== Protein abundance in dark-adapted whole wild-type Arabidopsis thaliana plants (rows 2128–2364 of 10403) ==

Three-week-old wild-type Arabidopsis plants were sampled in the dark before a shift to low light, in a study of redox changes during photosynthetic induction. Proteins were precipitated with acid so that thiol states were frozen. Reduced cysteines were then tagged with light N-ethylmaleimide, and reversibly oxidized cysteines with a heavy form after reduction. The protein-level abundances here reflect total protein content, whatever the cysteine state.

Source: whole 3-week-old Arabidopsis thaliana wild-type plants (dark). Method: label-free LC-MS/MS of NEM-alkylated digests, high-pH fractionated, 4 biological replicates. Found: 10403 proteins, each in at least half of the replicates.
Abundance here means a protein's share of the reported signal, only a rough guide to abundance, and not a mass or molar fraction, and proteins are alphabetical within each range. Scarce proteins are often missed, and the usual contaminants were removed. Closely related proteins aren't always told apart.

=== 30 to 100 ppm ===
5FCL – 5-formyltetrahydrofolate cyclo-ligase, mitochondrial
A8MQW3 – AT2G21270 protein
ABCF1 – ABC transporter F family member 1
ACA8 – Calcium-transporting ATPase 8, plasma membrane-type
ADG2 – Glucose-1-phosphate adenylyltransferase large subunit 1, chloroplastic
ADH2 – Alcohol dehydrogenase class-3
AGD6 – Probable ADP-ribosylation factor GTPase-activating protein AGD6
AHL14 – AT-hook motif nuclear-localized protein 14
AKR4C10 – Aldo-keto reductase family 4 member C10
ALDH2B7 – Aldehyde dehydrogenase family 2 member B7, mitochondrial
ALDH2C4 – Aldehyde dehydrogenase family 2 member C4
ALDH5F1 – Succinate-semialdehyde dehydrogenase, mitochondrial
AP22.12 – At4g36660
APR2 – 5'-adenylylsulfate reductase 2, chloroplastic
APR3 – 5'-adenylylsulfate reductase 3, chloroplastic
ARL8A – ADP-ribosylation factor-like protein 8a
ASA1 – Anthranilate synthase alpha subunit 1, chloroplastic
ASIL1 – Trihelix transcription factor ASIL1
At1g07700 – Thioredoxin-like 4, chloroplastic
At1g09170 – Kinesin-like protein
At1g09640 – Probable elongation factor 1-gamma 1
At1g11360 – AT1G11360 protein
At1g12800 – Nucleic acid-binding, OB-fold-like protein
AT1G15810 – 30S ribosomal protein S15, chloroplastic
At1g16740 – 50S ribosomal protein L20
At1g18440 – Peptidyl-tRNA hydrolase, chloroplastic
At1g21500 – F24J8.11 protein
At1g21630 – Calcium-binding EF hand family protein
AT1G21770 – Acyl-CoA N-acyltransferases (NAT) superfamily protein
AT1G22410 – Phospho-2-dehydro-3-deoxyheptonate aldolase
At1g24240 – At1g24240/F3I6_17
AT1G29370 – RNA polymerase II degradation factor-like protein (DUF1296)
At1g34570 – Essential protein Yae1, N-terminal
At1g54790 – GDSL-like Lipase/Acylhydrolase superfamily protein
At1g63210 – Transcription elongation factor SPT6-like
At1g64760 – Glucan endo-1,3-beta-glucosidase 8
At1g67680 – Signal recognition particle subunit SRP72
At1g79010 – NADH dehydrogenase [ubiquinone] iron-sulfur protein 8-A, mitochondrial
At2g02510 – NADH dehydrogenase [ubiquinone] 1 beta subcomplex subunit 3-A
At2g14110 – At2g14110
At2g16860 – Pre-mRNA-splicing factor SYF2
At2g21960 – Expressed protein
At2g25280 – AmmeMemoRadiSam system protein B
At2g25355 – Ribosomal RNA-processing protein 40
At2g28430 – At2g28430/T1B3.5
At2g37020 – Translin family protein
At2g39670 – At2g39670/F17A14.4
At2g44050 – 6,7-dimethyl-8-ribityllumazine synthase, chloroplastic
At2g44210 – AT2G44210 protein
At2g44710 – At2g44720/F16B22.21
AT2G44870 – Expressed protein
At2g47060 – Probable receptor-like protein kinase At2g47060
At2g47710 – Adenine nucleotide alpha hydrolases-like superfamily protein
At3g02220 – Small acidic-like protein
At3g03070 – NADH dehydrogenase [ubiquinone] iron-sulfur protein 6, mitochondrial
At3g05760 – AT3g05760/F10A16_5
At3g07810 – RNA-binding (RRM/RBD/RNP motifs) family protein
At3g16850 – Pectin lyase-like superfamily protein
At3g21400/MHC9_8 – Dynein beta chain, ciliary protein
At3g27180 – At3g27180
At3g28270 – UPF0496 protein At3g28270
At3g49140 – Uncharacterized protein At3g49140
At3g51660/T18N14_40 – LS1-like protein
At3g61870 – Plant/protein
At4g01700 – At4g01700
At4g08350 – Putative transcription elongation factor SPT5 homolog 1
AT4G08540 – DNA-directed RNA polymerase II protein
At4g18465 – Probable pre-mRNA-splicing factor ATP-dependent RNA helicase DEAH9
AT4G20150 – Excitatory amino acid transporter
At4g26130 – AT4g26130/F20B18_240
At4g29590 – S-adenosyl-L-methionine-dependent methyltransferases superfamily protein
At4g31310 – Putative gamma-glutamylcyclotransferase
At4g39880 – Large ribosomal subunit protein uL23m
At5g02590 – Tetratricopeptide repeat (TPR)-like superfamily protein
At5g03345 – Membrane magnesium transporter
AT5G04520 – 3-oxoacyl-[acyl-carrier-protein] synthase-like protein
At5g04885 – Glycosyl hydrolase family protein
At5g10950 – Tudor/PWWP/MBT superfamily protein
At5g24460 – RING-H2 zinc finger protein
At5g27760 – Hypoxia-responsive family protein
At5g47570 – NADH dehydrogenase [ubiquinone] 1 beta subcomplex subunit 8, mitochondrial
At5g49980 – Transport inhibitor response 1-like protein
At5g50100 – Uncharacterized protein At5g50100, chloroplastic
At5g53930/K19P17_10 – Transcriptional regulator ATRX-like protein
At5g56260 – Putative 4-hydroxy-4-methyl-2-oxoglutarate aldolase 3
ATARD2 – Acireductone dioxygenase
BGAL10 – Beta-galactosidase 10
BGLU19 – Beta-glucosidase 19
BIG5 – Brefeldin A-inhibited guanine nucleotide-exchange protein 5
BSL1 – Serine/threonine-protein phosphatase BSL1
C7A10.270 – UDP-N-acetylmuramoyl-L-alanyl-D-glutamate-2, 6-diaminopimelate ligase
CAS – Exportin-2
CCB3 – Protein COFACTOR ASSEMBLY OF COMPLEX C SUBUNIT B CCB3, chloroplastic
CM1 – Chorismate mutase 1, chloroplastic
CML50 – Probable calcium-binding protein CML50
CPL1 – RNA polymerase II C-terminal domain phosphatase-like 1
CRK14 – Cysteine-rich receptor-like protein kinase 14
CRR9 – At4g21445
CSD2 – Superoxide dismutase [Cu-Zn] 2, chloroplastic
CSN1 – COP9 signalosome complex subunit 1
CSN2 – COP9 signalosome complex subunit 2
CYP21-4 – Peptidyl-prolyl cis-trans isomerase CYP21-4
CYP63 – Peptidyl-prolyl cis-trans isomerase CYP63
CYP706A1 – Cytochrome P450, family 706, subfamily A, polypeptide 1
CYS3 – Cysteine proteinase inhibitor 3
DCL4 – Dicer-like 4
DDB1A – DNA damage-binding protein 1a
DDI1 – Ubiquitin family protein
DEGP5 – Protease Do-like 5, chloroplastic
DEK1 – DEK domain-containing chromatin-associated protein 1
DGR2 – Protein DUF642 L-GALACTONO-1,4-LACTONE-RESPONSIVE GENE 2
DIR6 – Dirigent protein 6
DJA6 – Chaperone protein dnaJ A6, chloroplastic
DL4535W – AT4g17010/dl4535w
DL4860W – Polyketide cyclase / dehydrase and lipid transport protein
DPE2 – 4-alpha-glucanotransferase DPE2
DRT100 – DNA damage-repair/toleration protein DRT100
EBP2 – Probable rRNA-processing protein EBP2 homolog
EFTS – Elongation factor Ts, mitochondrial
EIF4B1 – Eukaryotic translation initiation factor 4B1
EMB3004 – Bifunctional 3-dehydroquinate dehydratase/shikimate dehydrogenase, chloroplastic
EPSIN1 – Clathrin interactor EPSIN 1
EXA1 – Protein ESSENTIAL FOR POTEXVIRUS ACCUMULATION 1
F11M15.2 – Trafficking protein particle complex subunit
F15K9.17 – Eukaryotic aspartyl protease family protein
F27K19_190 – Transmembrane protein
F3H – Naringenin,2-oxoglutarate 3-dioxygenase
F6I1.13 – Mitochondrial 28S ribosomal protein S29-like protein
FDC2 – Ferredoxin C 2, chloroplastic
FHIT – Bifunctional bis(5'-adenosyl)-triphosphatase/adenylylsulfatase FHIT
FKFBP – 6-phosphofructo-2-kinase/fructose-2,6-bisphosphatase
FLS1 – Flavonol synthase/flavanone 3-hydroxylase
FRS3 – Protein FAR1-RELATED SEQUENCE 3
FTSHI1 – Probable inactive ATP-dependent zinc metalloprotease FTSHI 1, chloroplastic
FTSZ1 – Cell division protein FtsZ homolog 1, chloroplastic
FXG1 – Alpha-L-fucosidase 3
GGP1 – Gamma-glutamyl peptidase 1
GGT3 – Glutathione hydrolase 3
GHR1 – LRR receptor-like serine/threonine-protein kinase GHR1
GPP1 – (DL)-glycerol-3-phosphatase 1, mitochondrial
GSTU27 – Glutathione S-transferase U27
GSTZ1 – Glutathione S-transferase Z1
HINT4 – Histidine triad nucleotide-binding 4
HIT4 – Protein HEAT INTOLERANT 4
HSL1 – Receptor-like protein kinase HSL1
HSP70-15 – Heat shock 70 kDa protein 15
HTH – Protein HOTHEAD
IQD30 – Protein IQ-DOMAIN 30
IQD32 – Protein IQ-DOMAIN 32
IQD5 – Protein IQ-DOMAIN 5
LRS1 – AT3g05090/T12H1_5
MAF19.16 – At5g61220
MDAR1 – Monodehydroascorbate reductase 1, peroxisomal
MDH2 – Malate dehydrogenase 2, cytoplasmic
MIO24.2 – At5g51840
MNB8.13 – 50S ribosomal protein L9, chloroplastic
MNF13.1 – RNA-binding (RRM/RBD/RNP motifs) family protein
MOB1A – MOB kinase activator-like 1A
MSJ1.26 – DNA polymerase V family
MSRB5 – Peptide methionine sulfoxide reductase B5
MTV1 – Protein MODIFIED TRANSPORT TO THE VACUOLE 1
MUD21.12 – Ribosomal protein L25/Gln-tRNA synthetase, anti-codon-binding domain-containing protein
MYJ24.15 – Zinc finger, C3HC4 type (RING finger) family protein
NFD3 – Small ribosomal subunit protein uS11m
NIFU5 – NifU-like protein 5, mitochondrial
NOF1 – Protein NUCLEOLAR FACTOR 1
NUP58 – Nuclear pore complex protein NUP58
OST3B – Probable dolichyl-diphosphooligosaccharide--protein glycosyltransferase subunit 3B
OTU3 – Ubiquitin thioesterase OTU1
OVA6 – Proline--tRNA ligase, chloroplastic/mitochondrial
P4H2 – Prolyl 4-hydroxylase 2
PAD2 – Proteasome subunit alpha type-7-B
PAF1 – Proteasome subunit alpha type-1-A
PAF2 – Proteasome subunit alpha type-1-B
PATL2 – Patellin-2
PCP1 – WD repeat protein
PDIL5-4 – PDI-like 5-4
PER17 – Peroxidase 17
PER39 – Peroxidase 39
PER71 – Peroxidase 71
PERK1 – Proline-rich receptor-like protein kinase PERK1
PERK9 – Protein kinase superfamily protein
PGIC – Glucose-6-phosphate isomerase, cytosolic
PGM1 – 2,3-bisphosphoglycerate-independent phosphoglycerate mutase 1
PLP2 – Patatin-like protein 2
PMP – AT3g24160/MUJ8_16
POLA – DNA polymerase alpha catalytic subunit
PR2 – glucan endo-1,3-beta-D-glucosidase
PRP4KB – non-specific serine/threonine protein kinase
PVA13 – Vesicle-associated protein 1-3
RABD2C – Ras-related protein RABD2c
RABG3A – RAB GTPase homolog G3A
RANBPM – Ran-binding protein M homolog
RH38 – DEAD-box ATP-dependent RNA helicase 38
RHD3 – Protein ROOT HAIR DEFECTIVE 3
RKL1 – Probable inactive receptor kinase At1g48480
RPN2 – Dolichyl-diphosphooligosaccharide--protein glycosyltransferase subunit 2
RPP0C – Large ribosomal subunit protein uL10x
RPP2B – Large ribosomal subunit protein P2y
RPS19 – Small ribosomal subunit protein uS19m
RPS3C – Small ribosomal subunit protein uS3x
RPT5A – 26S proteasome regulatory subunit 6A homolog A
SAHH2 – Adenosylhomocysteinase 2
SAM2 – S-adenosylmethionine synthase 2
SAMC1 – S-adenosylmethionine carrier 1, chloroplastic/mitochondrial
SBT2.1 – Subtilisin-like protease SBT2.1
SCPL12 – Serine carboxypeptidase-like 12
SCPL49 – Serine carboxypeptidase-like 49
SCPL51 – Serine carboxypeptidase-like 51
SDH – Sorbitol dehydrogenase
SECE1 – Preprotein translocase subunit SECE1
SOT18 – Cytosolic sulfotransferase 18
SPPA – Serine protease SPPA, chloroplastic
SPS2 – Solanesyl diphosphate synthase 2, chloroplastic
SUN2 – SUN domain-containing protein 2
T12C14_30 – At3g62330
T16O9.18 – Class I peptide chain release factor
T3M22.5 – Metallo-hydrolase/oxidoreductase superfamily protein
TCP22 – Transcription factor TCP22
TFIIS – Transcription elongation factor TFIIS
THIC – Phosphomethylpyrimidine synthase, chloroplastic
TIC20-II – Protein TIC 20-II, chloroplastic
TKPR1 – Tetraketide alpha-pyrone reductase 1
TON1A – Protein TONNEAU 1a
TON1B – Protein TONNEAU 1b
TPR10 – Ankyrin repeat family protein
TPR2 – Topless-related protein 2
UGP1 – UTP--glucose-1-phosphate uridylyltransferase 1
UGT87A2 – UDP-glycosyltransferase 87A2
UXS4 – UDP-glucuronic acid decarboxylase 4
VAL2 – B3 domain-containing transcription repressor VAL2
VIP5 – Protein RTF1 homolog
VPS20.1 – Vacuolar protein sorting-associated protein 20 homolog 1
VPS25 – Vacuolar protein sorting-associated protein 25
VPS29 – Vacuolar protein sorting-associated protein 29
VPS33 – Vacuolar protein-sorting-associated protein 33 homolog
WRKY6 – WRKY transcription factor 6